Polar metabolites and lipids in the hypothalamus of sedentary adult male F344 rats

Hypothalamus was collected from 6-month-old male Fischer 344 rats kept as sedentary controls alongside an 8-week progressive treadmill training program. The controls were placed on a non-moving treadmill for 15 minutes per day, 5 days per week, so that handling matched the exercised group. Extracts of powdered tissue were profiled by untargeted hydrophilic interaction liquid chromatography coupled to positive-ion mass spectrometry.

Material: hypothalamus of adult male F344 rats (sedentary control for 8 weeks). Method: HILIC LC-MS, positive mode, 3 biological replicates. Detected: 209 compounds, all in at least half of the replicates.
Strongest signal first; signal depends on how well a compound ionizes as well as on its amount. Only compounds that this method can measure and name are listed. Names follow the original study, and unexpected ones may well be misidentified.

rank	metabolite	found_in
1	Phosphocholine	3/3
2	GABA	3/3
3	PC 36:2	3/3
4	Leucine	3/3
5	Glycerophosphocholine	3/3
6	Valine	3/3
7	Phenylalanine	3/3
8	Isoleucine	3/3
9	Creatine	3/3
10	Carnitine	3/3
11	CAR 2:0	3/3
12	PE P-40:7	3/3
13	beta-Alanine	3/3
14	Nicotinamide	3/3
15	Adenosine	3/3
16	PE 40:6	3/3
17	SM with a 18:1 acyl chain	3/3
18	Pantothenic acid	3/3
19	PE 38:4	3/3
20	Glutamine	3/3
21	Tyrosine	3/3
22	N-Acetylaspartic acid	3/3
23	SM with a 18:0 acyl chain	3/3
24	PE P-38:5	3/3
25	LPC 16:0	3/3
26	PE P-36:3	3/3
27	Tryptophan	3/3
28	PE P-38:6	3/3
29	PE P-38:7	3/3
30	PE 38:6	3/3
31	Taurine	3/3
32	Glutathione	3/3
33	PE 36:2	3/3
34	SDMA	3/3
35	Betaine	3/3
36	Inosine	3/3
37	Choline	3/3
38	PC 30:0	3/3
39	Glutamic acid	3/3
40	PE 36:4	3/3
41	PE P-34:2	3/3
42	ADMA	3/3
43	Biliverdin	3/3
44	PE P-36:5	3/3
45	Pantothenol	3/3
46	PC O-38:6	3/3
47	Acetylcholine	3/3
48	SM 34:1;O2	3/3
49	CAR 16:0	3/3
50	PC O-36:5	3/3
51	Arginine	3/3
52	CAR 4:0	3/3
53	LPC 18:0	3/3
54	Gamma-butyrobetaine	3/3
55	5'-Methylthioadenosine	3/3
56	PC 34:3	3/3
57	CAR 18:1	3/3
58	PC P-38:7	3/3
59	LPC 18:2	3/3
60	LPC 18:1	3/3
61	CAR 14:0	3/3
62	Proline	3/3
63	N-Carbamoyl-beta-alanine	3/3
64	Creatinine	3/3
65	Aspartic acid	3/3
66	LPE 18:0	3/3
67	CAR 3:0	3/3
68	Histamine	3/3
69	LPE 22:6	3/3
70	Sphingosine	3/3
71	Guanosine	3/3
72	PE 34:2	3/3
73	N-Acetylphenylalanine	3/3
74	Pseudouridine	3/3
75	LPE 16:0	3/3
76	CAR 4:0;OH	3/3
77	Cytidine	3/3
78	N6-Methyllysine	3/3
79	Trigonelline	3/3
80	PE 34:0	3/3
81	PE P-34:3	3/3
82	CAR 7:0	3/3
83	CAR 5:0	3/3
84	CAR 18:1;OH	3/3
85	Methylguanidine	3/3
86	CAR 18:0	3/3
87	N6,N6,N6-Trimethyllysine	3/3
88	4-Guanidinobutanoic acid	3/3
89	SM 34:2;O2	3/3
90	N2,N2-Dimethylguanosine	3/3
91	N-Acetylputrescine	3/3
92	CAR 3:0;DC	3/3
93	LPC 22:6	3/3
94	LPE 20:4	3/3
95	CAR 14:1	3/3
96	N-Acetylmethionine	3/3
97	LPC 20:4	3/3
98	Pro-Gly	3/3
99	DG 34:1	3/3
100	LPE 18:1	3/3
101	cAMP	3/3
102	Serotonin	3/3
103	Alanine	3/3
104	SM 38:1;O2	3/3
105	Argininosuccinic acid	3/3
106	3-Methylhistidine	3/3
107	CAR 12:0	3/3
108	Thiamine	3/3
109	Methionine sulfoxide	3/3
110	Linoleoyl ethanolamide	3/3
111	1-Methylnicotinamide	3/3
112	Histidine	3/3
113	Proline betaine	3/3
114	1-Methylhistamine	3/3
115	Agmatine	3/3
116	CAR 20:4	3/3
117	N1-Acetylspermidine	3/3
118	Cer 18:1;O2/24:1	3/3
119	Xanthine	3/3
120	N-alpha-Acetylarginine	3/3
121	S-Adenosylmethionine	3/3
122	Urocanic acid	3/3
123	Asparagine	3/3
124	Methionine	3/3
125	7-Aminomethyl-7-carbaguanine	3/3
126	LPC P-18:1	3/3
127	LPC 20:1	3/3
128	Cyclohexylamine	3/3
129	LPC 18:3	3/3
130	LPC 22:4	3/3
131	Deoxycytidine	3/3
132	Hydroxyproline	3/3
133	Oleoyl glycine	3/3
134	Threonine	3/3
135	PC O-34:3	3/3
136	NMMA	3/3
137	N-Acetylleucine	3/3
138	SM with a 14:0 acyl chain	3/3
139	Glycine	3/3
140	Arachidoyl ethanolamide	3/3
141	Sphinganine	3/3
142	CAR 6:0	3/3
143	1-Methyladenosine	3/3
144	3-Guanidinopropionic acid	3/3
145	N-Acetylornithine	3/3
146	Serine	3/3
147	LPC 24:0	3/3
148	PC 32:2	3/3
149	CAR 10:0	3/3
150	LPE 18:3	3/3
151	CAR DC 3:0;Me	3/3
152	Biopterin	3/3
153	N-Acetylglutamine	3/3
154	LPC 16:1	3/3
155	CAR 18:2	3/3
156	Methylimidazoleacetic acid	3/3
157	S-Methylcysteine S-oxide	3/3
158	Ornithine	3/3
159	N6-Acetyllysine	3/3
160	LPE 20:0	3/3
161	Phytosphingosine	3/3
162	Pipecolic acid	3/3
163	Imidazolepropionic acid	3/3
164	Putrescine	3/3
165	CAR 12:1	3/3
166	Hypotaurine	3/3
167	CAR 8:0	3/3
168	Homoarginine	3/3
169	Lysine	3/3
170	Cer 18:1;O2/16:0	3/3
171	N-Lauroylglycine	3/3
172	CAR 14:2	3/3
173	Citrulline	3/3
174	Guanidoacetic acid	3/3
175	C-Glycosyltryptophan	3/3
176	CAR 20:0	3/3
177	Myristoleic acid	3/3
178	CAR 16:0;OH	3/3
179	Kynurenic acid	3/3
180	LPC P-16:1	3/3
181	CAR 5:1	3/3
182	7-Methylguanine	3/3
183	N-Acetylgalactosamine	3/3
184	Xanthosine	3/3
185	Alloisoleucine	3/3
186	LPC 20:3	3/3
187	N1-Methyl-2-pyridone-5-carboxamide	3/3
188	LPC 14:0	3/3
189	S-Adenosylhomocysteine	3/3
190	5-Methylcytidine	3/3
191	21-Deoxycortisol	3/3
192	Ala-Ala	3/3
193	Allantoin	3/3
194	5-Hydroxytryptophol	2/3
195	Deoxyadenosine	3/3
196	N-Acetylalanine	3/3
197	N4-Acetylcytidine	3/3
198	Imidazoleacetic acid	3/3
199	3-Methoxytyramine	3/3
200	Cystine	3/3
201	5-Methylcytosine	3/3
202	N6,N6-Dimethyllysine	3/3
203	Pyridoxamine	3/3
204	N-Acetylhistidine	3/3
205	Anserine	2/3
206	Cadaverine	3/3
207	Hippuric acid	3/3
208	Biotin	3/3
209	Acisoga	3/3

Phosphocholine and GABA lead the list, consistent with a GABA-rich brain region, and N-acetylaspartic acid, acetylcholine and serotonin are detected. Many plasmalogen ethanolamine lipids and acylcarnitines appear, the latter reflecting fatty acid transport into mitochondria. Because compounds ionize with very different efficiency, positions reflect signal rather than concentration; glutamic acid, for instance, ranks much lower than its true brain abundance.